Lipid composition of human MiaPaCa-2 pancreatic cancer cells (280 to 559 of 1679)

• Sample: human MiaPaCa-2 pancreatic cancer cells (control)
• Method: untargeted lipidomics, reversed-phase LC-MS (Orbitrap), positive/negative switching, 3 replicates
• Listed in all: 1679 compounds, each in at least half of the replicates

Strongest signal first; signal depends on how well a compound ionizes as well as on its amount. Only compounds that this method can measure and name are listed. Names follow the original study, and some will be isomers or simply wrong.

• HexCer 18:1;O2/22:0
• PC 42:9
• CE 28:1
• PE O-18:1_20:4
• PE 18:1_22:1
• PE 16:1_16:1
• SM 43:2;O2
• ZyE 32:0
• PE P-18:0_22:6
• Cer 17:0;O3/24:0
• PE O-40:5
• MePC 33:3
• PC 42:5
• PC 40:4
• TG O-18:0_16:0_16:0
• Cer 18:1;O2/18:0
• PC O-36:0
• PC 40:1
• PE P-18:1_22:6
• LPE 22:6
• LPC O-16:0
• PC O-38:2
• MePC O-34:4
• SM 36:2;O2
• PE 18:1_18:3
• PE O-16:0_20:1
• DG O-36:2
• Cer 18:1;O3/24:1
• TG 16:1_16:1_22:5
• PC 44:1
• TG 15:0_16:0_16:1
• TG 5:0;COOCH3_18:1_24:0
• PC 39:5
• TG 19:1_18:1_18:1
• PC 14:0_14:0
• PE 18:1_22:0
• PC O-18:0_16:0
• PC 39:7
• Cer 18:0;O2/16:0
• SM 44:1;O2
• PC 18:2_21:0
• TG 26:1_18:1_18:2
• SM 44:3;O2
• PE 26:1_18:1
• TG O-16:1_16:0_16:0
• PC 39:2
• LPC 28:0
• PC 34:1;O
• DG O-34:0
• PE 18:1_20:2
• PI 18:1_18:2
• PC 35:4
• PS 18:1_22:5
• CAR 16:0
• TG 14:0_14:0_16:0
• PC 42:4
• SE 22:5
• PC 11:0_18:2
• Cer 18:0;O3/26:0
• PC O-34:1
• PE 17:0_18:1
• PC O-16:0_22:6
• PE P-16:0_20:1
• PC O-37:4
• MG 32:0
• PC 40:3
• TG O-16:1_18:1_24:0
• PE 18:0_20:1
• PC O-18:0_18:1
• PC 16:1_18:2
• PE 18:0_20:2
• CE 20:3
• PC O-35:1
• PC 31:3
• TG 17:1_18:1_18:2
• HexCer 18:1;O2/26:1
• SM 43:1;O2
• CE 20:1
• PE O-18:1_22:5
• CAR 18:1
• PC 33:4
• PC 15:0_16:0
• TG O-18:1_16:0_20:1
• PE P-18:0_18:2
• Hex3Cer 42:2;O2
• Hex2Cer 18:1;O2/26:1
• TG 26:0_16:0_16:0
• Cer 18:1;O2/25:1
• TG 20:1_18:1_20:2
• TG 18:1_18:2_20:2
• PC 18:1_23:1
• Hex3Cer 18:1;O2/24:1
• ZyE 24:2
• LPC 18:0
• TG 18:0_18:1_19:1
• PC 16:0_22:4
• PS 18:0_22:4
• TG 18:1_18:2_24:1
• PC 42:3
• dMePE 36:1;O
• DG O-36:4
• PC O-18:1_20:4
• TG O-18:1_16:0_20:3
• PC O-16:1_18:1
• PG 18:0_18:1
• PE O-18:0_18:2
• HexCer 18:0;O3/22:0
• LPE 22:5
• PC 18:0_13:0
• PC 36:0
• TG 16:0_16:0_17:0
• TG 22:5_18:2_18:2
• TG O-16:0_18:1_22:4
• SM 36:0;O2
• ZyE 24:1 or CE 24:2
• Hex2Cer 18:1;O2/22:0
• LPC 16:1
• TG 16:1_14:0_14:0
• PC 44:11
• PC O-38:7
• HexCer 18:1;O2/26:0
• Hex3Cer 42:1;O2
• DG O-38:4
• LPE O-20:3
• PC O-38:0
• CmE 26:1
• PC 39:6
• PE 17:1_18:1
• DG O-38:6
• PC 37:4
• Hex3Cer 18:1;O2/24:0
• PC 42:0
• TG O-16:1_16:0_24:0
• TG O-18:1_16:0_18:2
• PI 18:0_22:4
• PI 18:1_20:3
• TG O-18:1_16:0_20:2
• TG 16:0_16:0_21:0
• PS 16:0_16:1
• CE 20:2
• LPC 18:1
• PC O-42:2
• PC O-16:1_16:0
• PC 19:0_18:1
• PE 16:0_14:0
• TG 27:1_16:0_18:1
• TG 15:0_16:0_16:0
• PE O-16:1_20:1
• PC 15:0_20:1
• TG O-16:0_16:1_22:4
• LPC O-18:1
• CE 25:1
• TG 16:0_16:0_24:0
• TG 19:1_18:1_18:2
• Cer 18:0;O3/26:0;O
• TG O-16:0_18:1_22:5
• PS 18:1_22:6
• PE 18:2_18:2
• LPC O-16:1
• CE 18:2
• PC O-38:3
• TG O-20:0_18:1_18:1
• PC 39:4
• PE O-38:3
• PE O-18:1_22:6
• TG 16:0_18:1_23:1
• PC 18:1_20:2
• PE P-16:0_16:1
• PE 18:2_22:6
• TG 28:1_18:1_18:1
• PI 32:1
• DG 53:1
• DG 18:1_20:4
• PE O-32:0
• DG 18:0_20:4
• HexCer 18:0;O3/26:1
• DG O-34:2
• TG 18:1_18:1_22:6
• PC 37:6
• PI 18:0_16:0
• PC 42:8
• PE 26:0_18:1
• PC O-42:1
• HexCer 18:0;O3/18:0
• MePC 32:4
• PE P-18:1_22:5
• TG 26:0_18:0_18:1
• PE O-34:2
• PE 16:0_22:4
• PS 20:0_18:1
• Cer 18:2;O2/16:0
• TG O-58:1
• DG 18:1_18:2
• LPE 18:0
• TG O-16:1_16:0_22:0
• TG 14:0_16:0_24:0
• ZyE 28:1
• LPE O-16:0
• LPE 16:0
• SE 26:1
• PS 18:1_22:1
• PE O-34:0
• TG 18:1;O2_16:0_18:1
• TG 16:1_18:1_25:0
• ZyE 32:1
• Cer 42:1;O2
• PI 18:1_22:5
• TG 27:1_16:0_16:0
• TG 19:1_18:1_20:3
• HexCer 18:1;O2/23:0
• TG O-16:0_16:0_19:1
• CE 22:1
• HexCer 17:1;O3/22:6
• PC 40:10
• HexCer 18:0;O3/26:0
• PC O-40:2
• TG 25:1_18:1_18:1
• TG 18:1_18:2_24:2
• MG 18:1
• Cer 16:1;O2/24:1
• PC 35:0
• PE 24:0_18:2
• PE O-18:1_22:4
• PS 18:1_22:0
• PC O-31:1
• SM 32:0;O2
• Cer 17:0;O3/24:1
• PC 18:1_22:5
• PS 18:1_24:0
• MePC 34:4
• PE O-36:3
• PC 18:0_22:5
• TG 16:1_16:1_17:1
• PE O-18:2_22:6
• Hex2Cer 18:1;O2/26:0
• MG 32:1
• BisMePA 17:0_20:5 or PC 14:0_20:4
• MG 16:0
• Cer 18:0;O3/14:0
• TG 16:1_14:0_17:1
• PE P-16:0_22:4
• CE 22:3
• Sphingosine
• LPE O-22:5
• TG O-16:0_18:1_22:6
• PC O-42:5
• SM 44:4;O2
• CAR 16:1
• Cer 38:1;O2
• TG 16:0_22:5_22:5
• PC 16:1_22:6
• dMePE 15:0_16:1
• PS 16:1_18:1
• CE 22:2
• PE 15:0_18:1
• PC O-16:0_22:4
• PC 16:0_20:5
• PE 16:0_18:0
• Hex2Cer 18:1;O2/18:0
• TG 5:0;COOCH3_16:0_24:0
• LPC 20:4
• PC O-42:6
• PC 44:12
• Cer 18:0;O3/25:1
• PC 46:2
• PC 35:5
• TG 25:1_16:0_16:0
• PC O-42:4
• PC O-40:0
• PC 34:2;O2
• PC O-37:1
• TG 18:1_17:1_20:3
• PI 18:0_20:2
• PS 18:0_16:0
• PS 18:1_24:1
• PC 46:5
• TG 25:1_16:1_18:1
• PE P-18:0_22:4
• PC 17:0_18:1
• CE 16:0